Title: Canis lupus Lysosomal associated membrane protein 2 (LAMP2)

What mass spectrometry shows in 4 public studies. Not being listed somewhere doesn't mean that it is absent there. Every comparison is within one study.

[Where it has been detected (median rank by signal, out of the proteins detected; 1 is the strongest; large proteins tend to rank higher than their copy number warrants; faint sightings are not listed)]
endothelial colony-forming cells [no. 150 of 7200 (1 study)]
mammary tumor [no. 580 of 2000 (1 study)]
SI-6 cells (Canis lupus familiaris with Influenza A virus) [no. 930 of 1300 (1 study)]
MDCK cells (Canis lupus familiaris with Influenza A virus) [no. 930 of 1300 (1 study)]

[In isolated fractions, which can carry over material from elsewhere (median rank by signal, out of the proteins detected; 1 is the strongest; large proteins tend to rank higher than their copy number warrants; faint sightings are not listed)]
dog uterine stromal cells, extracellular vesicles [no. 140 of 2200 (1 study)]